== Pseudomonas aeruginosa PA0171 (ATP-binding protein) [Q9I6W1] ==

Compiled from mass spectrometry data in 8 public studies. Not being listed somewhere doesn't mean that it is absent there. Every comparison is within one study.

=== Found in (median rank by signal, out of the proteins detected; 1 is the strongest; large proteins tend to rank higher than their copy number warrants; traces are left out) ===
cultured cells  rank 1400 of 3500 (6 studies, 1200 to 1800)
cultured cells (Pseudomonas aeruginosa with Pseudomonas phage WCHPA-P1)  rank 1800 of 3400 (1 study)
intracellular in epithelial cells (Pseudomonas aeruginosa with Homo sapiens)  rank 2200 of 4200 (1 study)
cultured cells (Pseudomonas aeruginosa with Pseudomonas phage phiKZ)  rank 1900 of 3000 (2 studies)